## Clec3b Tetranectin, Mus musculus [P43025]

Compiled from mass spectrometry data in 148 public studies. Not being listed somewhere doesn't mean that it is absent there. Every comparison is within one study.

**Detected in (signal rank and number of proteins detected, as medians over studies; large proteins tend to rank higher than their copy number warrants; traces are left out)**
tendon  rank 220 of 2300 (1 study)
cerebrospinal fluid  rank 190 of 1500 (6 studies, 120 to 290)
blood serum  rank 160 of 680 (4 studies, 120 to 190)
mammary xenograft tumor (Homo sapiens with Mus musculus)  rank 770 of 8100 (1 study)
blood plasma  rank 190 of 490 (15 studies, middle half 180 to 220)
subcutaneous white adipose tissue  rank 900 of 6900 (2 studies, 670 to 1100)
ascites  rank 430 of 1500 (2 studies, 220 to 630)
efferent mesenteric lymph  rank 230 of 350 (1 study)
skin  rank 670 of 2700 (3 studies, 480 to 2600)
cochlea  rank 490 of 1300 (1 study)
urine  rank 500 of 1300 (2 studies, 310 to 700)
synovial fluid  rank 630 of 2000 (1 study)
bronchoalveolar lavage fluid  rank 680 of 1900 (2 studies, 280 to 1100)
paw skin  rank 1400 of 6900 (2 studies, 810 to 2000)
subcutaneous adipose tissue  rank 1400 of 6200 (2 studies, 1300 to 1500)
sciatic nerve  rank 1500 of 6700 (4 studies, 1400 to 1900)
epididymal white adipose tissue  rank 1300 of 4800 (5 studies, 1000 to 2100)
superior mesenteric artery  rank 960 of 2400 (1 study)
forepaw  rank 1200 of 3500 (1 study)
aorta  rank 1200 of 4000 (4 studies, 1000 to 2100)
aortic root  rank 1200 of 2400 (1 study)
visceral adipose tissue  rank 2000 of 6300 (2 studies, 1700 to 2300)
tibialis anterior muscle  rank 1400 of 3000 (1 study)
quadriceps muscle  rank 1700 of 4200 (2 studies, 1400 to 2000)
skeletal muscle  rank 1600 of 3800 (7 studies, 830 to 2300)
soleus muscle  rank 1600 of 3500 (4 studies, 890 to 1800)
gastrocnemius muscle  rank 1900 of 4700 (2 studies, 1600 to 2200)
right atrium  rank 2200 of 5500 (2 studies, 1300 to 3100)
left atrium  rank 2200 of 5300 (2 studies, 1400 to 3000)
brown adipose tissue  rank 2300 of 5300 (7 studies, 1700 to 3100)
back skin  rank 1900 of 3600 (1 study)
saliva  rank 1700 of 2700 (1 study)
rectus femoris muscle  rank 1700 of 2700 (1 study)
muscle  rank 2000 of 3500 (1 study)
thoracic aorta  rank 3100 of 7900 (1 study)
diaphragm  rank 2800 of 6100 (1 study)
stomach  rank 3300 of 8000 (2 studies, 2600 to 4000)
ovary  rank 3100 of 6900 (2 studies, 2700 to 3500)
right ventricle  rank 2600 of 4900 (2 studies, 1800 to 3400)
left ventricle  rank 2700 of 5000 (2 studies, 2100 to 3200)
lung  rank 3100 of 6300 (11 studies, middle half 2600 to 3500)
neuroblastoma tumor  rank 3700 of 8200 (2 studies, 2300 to 5000)
pancreas  rank 3500 of 7400 (2 studies, 3200 to 3800)
liver  rank 3300 of 6000 (30 studies, middle half 2700 to 3600)
gonadal white adipocytes  rank 3700 of 7600 (1 study)
testis  rank 4000 of 8900 (2 studies, 3700 to 4300)
heart  rank 3000 of 4900 (9 studies, middle half 2800 to 3300)
kidney  rank 3900 of 7400 (7 studies, 1200 to 6000)
colon  rank 4200 of 8200 (4 studies, 1200 to 4400)
jejunum  rank 4100 of 7600 (2 studies, 2700 to 5600)
spleen  rank 4500 of 8200 (4 studies, 4200 to 5000)
adipose tissue  rank 4100 of 6500 (1 study)
intestine  rank 4600 of 7800 (2 studies, 4000 to 5100)
small intestine  rank 4400 of 6900 (1 study)
dorsal root ganglion  rank 4900 of 7600 (2 studies, 3600 to 6200)

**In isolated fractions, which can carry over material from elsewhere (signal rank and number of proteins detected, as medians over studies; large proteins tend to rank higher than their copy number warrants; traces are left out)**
blood serum, depleted of abundant proteins  rank 28 of 1700 (2 studies, 18 to 37)
blood plasma, extracellular vesicles  rank 240 of 1700 (2 studies, 33 to 450)
tail tendon, soluble fraction  rank 730 of 2600 (1 study)

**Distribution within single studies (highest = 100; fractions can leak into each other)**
right atrium 100, left atrium 96, right ventricle 66, left ventricle 38
sciatic nerve 100, paw skin 83, dorsal root ganglion 14, dorsal spinal cord 4

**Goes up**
day 17 vs day 11 [amniotic fluid of mouse fetuses]: 14x (n=3)
Emc3 knockout vs floxed control [brown adipose tissue of mice]: 1.9x (n=3)
miR-199a-3p mimic vs control mimic [conditioned medium of cultured primary mouse cardiac non-myocytes]: 6.5x (n=8)
heterozygous Chchd10 mutant knock-in vs wild type [heart tissue of mice]: 1.4x (n=4)
liver-specific Uox knockout vs control [kidney of mice with hepatocyte-specific Uox deletion and control mice]: 1.6x (n=6)
Pkp2 conditional knockout vs control [right ventricle of mice]: 1.5x (n=5)
cligosiban vs vehicle gel, both with imiquimod [back skin of adult mice]: 1.6x (n=6)
anti-IL-17RA antibody vs vehicle gel, both with imiquimod [back skin of adult mice]: 1.7x (n=6)
4 weeks vs 1 week of age [spleen of C57BL/6J mice]: 2.2x (n=10)
smooth muscle-specific LRP1 knockout vs wild type [superior mesenteric artery of 14-week-old mice]: 5.5x (n=4)
corneal abrasion (18 h) vs basal, in Pax6+/- mutant mice [tears of adult female mice]: quantified only in Female mutant abraded (n=5)
proximal tubule megalin deletion vs Cre-negative control, before cardiac arrest and CPR [24 h urine collections from adult LRP2(fl/fl);apoE-Cre mice]: 12x (n=2)

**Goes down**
Candida albicans infection vs naive, in wild-type mice [blood plasma of C57BL/6J wild-type mice]: 2.3x (n=6)
yeast infection (72 h) vs naive, in wild-type mice [blood plasma of 8-week-old C57BL/6J wild-type mice]: 2.3x (n=6)
12 days after Trypanosoma brucei brucei infection vs before infection, in control Black mice [blood plasma of C57BL/6 (Black) mice]: 4.5x (n=3)
12 days after Trypanosoma brucei brucei infection vs before infection, in haptoglobin-knockout mice [blood plasma of haptoglobin-knockout mice]: 2.9x (n=3)
LPS (48 h) vs unchallenged, wild type mice [bronchoalveolar lavage fluid of mice]: 1.8x
18 months vs 3 months of age, A30P transgenic [cerebrospinal fluid of mice]: 1.7x (n=6)
neonatal vs normal-hearing adult [cochleae of male BALB/c mice vs cochleae of adult male BALB/c mice]: 2.9x (n=3)
RDEB vs wild type, 10 weeks old [forepaws of mice]: 2.7x (n=3)
medium from Atg7 knockout adipocytes vs medium from wild type adipocytes, both on high-fat diet [medium conditioned for 24 h by gonadal white adipose tissue adipocytes from high-fat-diet-fed mice]: 2.1x (n=4)
wild-type Citrobacter rodentium infection vs uninfected [intestinal epithelial cells isolated from the colon of mice]: 2x (n=2)
ischemia-reperfusion injury vs sham, both on methionine-deprived diet [kidney of male mice]: 1.5x (n=3)
methionine-deprived diet vs control diet, both after ischemia-reperfusion injury [kidney of male mice]: 1.6x (n=3)
hepatocyte Tsc1 knockout vs wild type [livers of adult female mice after 24 h fasting]: 1.5x (n=4)
hepatocyte Tsc1 knockout with RagA GTP vs wild type [livers of adult female mice after 24 h fasting]: 1.8x (n=4)
high-fat diet vs normal chow diet [liver of mice]: 1.6x (n=8)
14-week-old vs 4-week-old females [paw skin (dermis and epidermis) of C57BL/6J mice]: 2.3x (n=4)
24 h 2D culture of primary hepatocytes vs whole liver [primary hepatocytes isolated from liver of adult male C57BL/6NTac mice and 2D-cultured vs liver of adult male C57BL/6NTac mice]: quantified only in Liver (n=8)
imiquimod with vehicle gel vs vehicle gel only [back skin of adult mice]: 1.6x (n=6)

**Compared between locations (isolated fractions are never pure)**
left atrium vs left ventricle [heart tissue of mice]: 2.5x higher (n=3)